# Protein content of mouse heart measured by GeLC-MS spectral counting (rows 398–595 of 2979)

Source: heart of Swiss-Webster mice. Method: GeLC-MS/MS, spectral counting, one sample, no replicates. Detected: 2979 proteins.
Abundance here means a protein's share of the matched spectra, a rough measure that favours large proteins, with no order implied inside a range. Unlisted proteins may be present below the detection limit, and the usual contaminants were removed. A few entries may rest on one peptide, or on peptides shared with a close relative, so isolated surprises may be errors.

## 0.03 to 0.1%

| symbol | protein name |
| --- | --- |
| 2310042D19Rik | Uncharacterized protein C1orf170 homolog |
| 2410015M20Rik | Protein QIL1 |
| Acaca | Acetyl-CoA carboxylase 1 |
| Acad8 | Isobutyryl-CoA dehydrogenase, mitochondrial |
| Ace | Angiotensin-converting enzyme |
| Aco1 | Cytoplasmic aconitate hydratase |
| Acox1 | Peroxisomal acyl-coenzyme A oxidase 1 |
| Adh5 | Alcohol dehydrogenase class-3 |
| Adssl1 | Adenylosuccinate synthetase isozyme 1 |
| Agpat3 | 1-acyl-sn-glycerol-3-phosphate acyltransferase gamma |
| Agrn | Agrin |
| Ahsg | Alpha-2-HS-glycoprotein |
| Ak2 | Adenylate kinase 2, mitochondrial |
| Ak3 | GTP:AMP phosphotransferase AK3, mitochondrial |
| Aldh1b1 | Aldehyde dehydrogenase X, mitochondrial |
| Aldh2 | Aldehyde dehydrogenase, mitochondrial |
| Aldh4a1 | Delta-1-pyrroline-5-carboxylate dehydrogenase, mitochondrial |
| Ank2 | Ankyrin-2 |
| Anp32a | Acidic leucine-rich nuclear phosphoprotein 32 family member A |
| Anpep | Aminopeptidase N |
| Apeh | Acylamino-acid-releasing enzyme |
| Apoa4 | Apolipoprotein A-IV |
| Arf2 | ADP-ribosylation factor 2 |
| ATP6 | ATP synthase subunit a |
| Bat3 | Large proline-rich protein BAT3 |
| Bcam | Basal cell adhesion molecule |
| Bcat2 | Branched-chain-amino-acid aminotransferase, mitochondrial |
| Bckdha | 2-oxoisovalerate dehydrogenase subunit alpha, mitochondrial |
| Blvrb | Flavin reductase (NADPH) |
| Bphl | Serine hydrolase BPHL |
| C230096C10Rik | Uncharacterized protein KIAA0090 |
| Cabc1 | Chaperone activity of bc1 complex-like, mitochondrial |
| Cacna2d1 | Voltage-dependent calcium channel subunit alpha-2/delta-1 |
| Capn2 | Calpain-2 catalytic subunit |
| Cat | Catalase |
| Cbr1 | Carbonyl reductase [NADPH] 1 |
| Cct2 | T-complex protein 1 subunit beta |
| Cct3 | T-complex protein 1 subunit gamma |
| Cct5 | T-complex protein 1 subunit epsilon |
| Cct7 | T-complex protein 1 subunit eta |
| Cct8 | T-complex protein 1 subunit theta |
| Cd93 | Complement component C1q receptor |
| Cdh13 | Cadherin-13 |
| Cdh2 | Cadherin-2 |
| Ckap5 | Cytoskeleton-associated protein 5 |
| Clasp1 | CLIP-associating protein 1 |
| Clybl | Citramalyl-CoA lyase, mitochondrial |
| Cmya5 | Cardiomyopathy-associated protein 5 |
| Comt1 | Catechol O-methyltransferase |
| Copb1 | Coatomer subunit beta |
| Coq3 | Ubiquinone biosynthesis O-methyltransferase, mitochondrial |
| Coq6 | Ubiquinone biosynthesis monooxygenase COQ6, mitochondrial |
| Coq7 | NADPH-dependent 3-demethoxyubiquinone 3-hydroxylase, mitochondrial |
| Cse1l | Exportin-2 |
| Ctsd | Cathepsin D |
| Dag1 | Dystroglycan 1 |
| Dbt | Lipoamide acyltransferase component of branched-chain alpha-keto acid dehydrogenase complex, mitochondrial |
| Dnm2 | Dynamin-2 |
| Dpp3 | Dipeptidyl peptidase 3 |
| Dpysl3 | Dihydropyrimidinase-related protein 3 |
| Dstn | Destrin |
| Dync1i2 | Cytoplasmic dynein 1 intermediate chain 2 |
| Eef1g | Elongation factor 1-gamma |
| Eif3c | Eukaryotic translation initiation factor 3 subunit C |
| Erap1 | Endoplasmic reticulum aminopeptidase 1 |
| Fabp5 | Fatty acid-binding protein 5 |
| Fahd1 | Oxaloacetate tautomerase FAHD1, mitochondrial |
| Fam162a | Protein FAM162A |
| Fam82b | Regulator of microtubule dynamics protein 1 |
| Fkbp4 | Peptidyl-prolyl cis-trans isomerase FKBP4 |
| Fn1 | Fibronectin |
| Fry | Protein furry homolog |
| Fth1 | Ferritin heavy chain |
| Glg1 | Golgi apparatus protein 1 |
| Glod4 | Glyoxalase domain-containing protein 4 |
| Gm14456 | Translationally-controlled tumor protein |
| Gm8394 | similar to zeta proteasome chain |
| Gpc1 | Glypican-1 |
| Gpd2 | Glycerol-3-phosphate dehydrogenase, mitochondrial |
| Gstk1 | Glutathione S-transferase kappa 1 |
| Gstm1 | Glutathione S-transferase Mu 1 |
| Gyg | Glycogenin-1 |
| Hnrnpk | Heterogeneous nuclear ribonucleoprotein K |
| Hnrnpu | Heterogeneous nuclear ribonucleoprotein U |
| Hspa4l | Heat shock 70 kDa protein 4L |
| Hspb6 | Heat shock protein beta-6 |
| Inppl1 | Phosphatidylinositol 3,4,5-trisphosphate 5-phosphatase 2 |
| IPI00116169 | NADH-ubiquinone oxidoreductase chain 2 |
| Ipo7 | Importin-7 |
| Itga1 | Integrin alpha-1 |
| Itga7 | Integrin alpha-7 |
| Itih2 | Inter-alpha-trypsin inhibitor heavy chain H2 |
| Ivd | Isovaleryl-CoA dehydrogenase, mitochondrial |
| Jup | Junction plakoglobin |
| Kng1 | Kininogen-1 |
| Kpnb1 | Importin subunit beta-1 |
| Lap3 | Cytosol aminopeptidase |
| Lars2 | Probable leucine--tRNA ligase, mitochondrial |
| Lifr | Leukemia inhibitory factor receptor |
| Limch1 | LIM and calponin homology domains-containing protein 1 |
| LOC100046995 | Bifunctional purine biosynthesis protein PURH |
| Lta4h | Leukotriene A-4 hydrolase |
| M6prbp1 | Mannose-6-phosphate receptor-binding protein 1 |
| Macrod1 | ADP-ribose glycohydrolase MACROD1 |
| Mapt | Microtubule-associated protein tau |
| Mavs | Mitochondrial antiviral-signaling protein |
| mCG_122533 | 40S ribosomal protein SA |
| Me3 | NADP-dependent malic enzyme, mitochondrial |
| Mfn1 | Mitofusin-1 |
| Mgll | Monoglyceride lipase |
| Mgst3 | Glutathione S-transferase 3, mitochondrial |
| Mosc2 | MOSC domain-containing protein 2, mitochondrial |
| Mtap1a | Microtubule-associated protein 1A |
| Mtch2 | Mitochondrial carrier homolog 2 |
| Mut | Methylmalonyl-CoA mutase, mitochondrial |
| Myh10 | Myosin-10 |
| Myl3 | Myosin light chain 3 |
| Nckap1 | Nck-associated protein 1 |
| Ndufa4 | Cytochrome c oxidase subunit NDUFA4 |
| Ndufa5 | NADH dehydrogenase [ubiquinone] 1 alpha subcomplex subunit 5 |
| Ndufa6 | NADH dehydrogenase [ubiquinone] 1 alpha subcomplex subunit 6 |
| Ndufa8 | NADH dehydrogenase [ubiquinone] 1 alpha subcomplex subunit 8 |
| Ndufb11 | NADH dehydrogenase [ubiquinone] 1 beta subcomplex subunit 11, mitochondrial |
| Ndufb6 | NADH dehydrogenase [ubiquinone] 1 beta subcomplex subunit 6 |
| Ndufb8 | NADH dehydrogenase [ubiquinone] 1 beta subcomplex subunit 8, mitochondrial |
| Ndufb9 | NADH dehydrogenase [ubiquinone] 1 beta subcomplex subunit 9 |
| Nit2 | Omega-amidase NIT2 |
| Nrd1 | Nardilysin |
| Nrp1 | Neuropilin-1 |
| Nt5c3 | Cytosolic 5'-nucleotidase 3 |
| Oat | Ornithine aminotransferase, mitochondrial |
| Paics | Bifunctional phosphoribosylaminoimidazole carboxylase/phosphoribosylaminoimidazole succinocarboxamide synthetase |
| Park7 | Parkinson disease protein 7 homolog |
| Pcbp2 | Poly(rC)-binding protein 2 |
| Pccb | Propionyl-CoA carboxylase beta chain, mitochondrial |
| Pdcd6ip | Programmed cell death 6-interacting protein |
| Pdhx | Pyruvate dehydrogenase protein X component, mitochondrial |
| Pdia4 | Protein disulfide-isomerase A4 |
| Pdk2 | [Pyruvate dehydrogenase (acetyl-transferring)] kinase isozyme 2, mitochondrial |
| Pfkl | ATP-dependent 6-phosphofructokinase, liver type |
| Pfn1 | Profilin-1 |
| Plxnb2 | Plexin-B2 |
| Por | NADPH--cytochrome P450 reductase |
| Ppa1 | Inorganic pyrophosphatase |
| Ppia | Peptidyl-prolyl cis-trans isomerase A |
| Prkar1a | cAMP-dependent protein kinase type I-alpha regulatory subunit |
| Psma1 | Proteasome subunit alpha type-1 |
| Psma2 | Proteasome subunit alpha type-2 |
| Psmd11 | 26S proteasome non-ATPase regulatory subunit 11 |
| Psme1 | Proteasome activator complex subunit 1 |
| Ptpn11 | Tyrosine-protein phosphatase non-receptor type 11 |
| Qars | Putative uncharacterized protein |
| Qdpr | Dihydropteridine reductase |
| Rab11b | Ras-related protein Rab-11B |
| Rab14 | Ras-related protein Rab-14 |
| Reep5 | Receptor expression-enhancing protein 5 |
| Rnh1 | Ribonuclease inhibitor |
| Rock1 | Rho-associated protein kinase 1 |
| Rpn1 | Dolichyl-diphosphooligosaccharide--protein glycosyltransferase subunit 1 |
| Rrbp1 | Ribosome-binding protein 1 |
| Rtn4ip1 | NAD(P)H oxidoreductase RTN4IP1, mitochondrial |
| Samm50 | Sorting and assembly machinery component 50 homolog |
| Sccpdh | Saccharopine dehydrogenase-like oxidoreductase |
| Scp2 | Sterol carrier protein 2 |
| Sdpr | Serum deprivation-response protein |
| Sec24c | Sec24 related gene family, member C |
| Selenbp2 | Selenium-binding protein 2 |
| Serpinc1 | Antithrombin-III |
| Sirt5 | NAD-dependent protein deacylase sirtuin-5, mitochondrial |
| Slc12a7 | Solute carrier family 12 member 7 |
| Smyd1 | Histone-lysine N-methyltransferase Smyd1 |
| Spag9 | C-Jun-amino-terminal kinase-interacting protein 4 |
| Spr | Sepiapterin reductase |
| Stat3 | Signal transducer and activator of transcription 3 |
| Stip1 | Stress-induced-phosphoprotein 1 |
| Syne1 | Nesprin-1 |
| Tacc2 | Transforming acidic coiled-coil-containing protein 2 |
| Taldo1 | Transaldolase |
| Tcp1 | T-complex protein 1 subunit alpha |
| Tgm2 | Protein-glutamine gamma-glutamyltransferase 2 |
| Tkt | Transketolase |
| Tmem38a | Trimeric intracellular cation channel type A |
| Tnni3 | Troponin I, cardiac muscle |
| Tomm70a | Putative uncharacterized protein |
| Trim28 | Transcription intermediary factor 1-beta |
| Tsfm | Elongation factor Ts, mitochondrial |
| Ttr | Transthyretin |
| Txlnb | Beta-taxilin |
| Ucp1 | Mitochondrial brown fat uncoupling protein 1 |
| Ugp2 | UTP--glucose-1-phosphate uridylyltransferase |
| Uqcrb | Cytochrome b-c1 complex subunit 7 |
| Uqcrq | Cytochrome b-c1 complex subunit 8 |
| Uso1 | General vesicular transport factor p115 |
| Usp28 | Ubiquitin carboxyl-terminal hydrolase 28 |
| Usp4 | Ubiquitin carboxyl-terminal hydrolase 4 |
| Usp47 | Ubiquitin carboxyl-terminal hydrolase 47 |
| Vwa5a | von Willebrand factor A domain-containing protein 5A |
| Xdh | Xanthine dehydrogenase/oxidase |